Bacillus subtilis yukJ (Uncharacterized protein YukJ)

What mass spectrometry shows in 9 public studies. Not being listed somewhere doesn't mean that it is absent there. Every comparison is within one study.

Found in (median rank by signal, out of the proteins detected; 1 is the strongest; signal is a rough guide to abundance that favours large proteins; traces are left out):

* spores and germinating cells — rank 420 of 1500 (1 study)
* pellicle biofilm — rank 730 of 2500 (1 study)
* cultured cells — rank 740 of 1700 (4 studies, 210 to 900)
* spores — rank 770 of 1500 (2 studies, 490 to 1100)

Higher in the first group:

* Bacillus subtilis PY79 wild-type cells; 3% ethanol (60 min) vs untreated: quantified only in WT ethanol (n=3)
* Bacillus subtilis PY79 cells with clean deletion of rsbRA-rsbS and all other stressosome components; 3% ethanol (60 min) vs untreated, in stressosome deletion strain: 14-fold (n=3)
* Bacillus subtilis PY79 cells with stop codons in rsbRA and rsbS and deletion of other stressosome components; 3% ethanol (60 min) vs untreated, in rsbRA/rsbS stop-codon strain: 24-fold (n=3)
* Bacillus subtilis 168 cells grown in LB; transition phase vs late exponential phase, wild type: quantified only in WT transition (n=4)
* Bacillus subtilis 168 cells grown in LB; transition phase vs late exponential phase, ymcA deletion: 7.2-fold (n=4)
* pellicle biofilm of Bacillus subtilis NCIB 3610; 20 h vs 8 h of biofilm growth: 3.6-fold (n=3)
* pellicle biofilm of Bacillus subtilis NCIB 3610; 32 h vs 8 h of biofilm growth: 4.2-fold (n=3)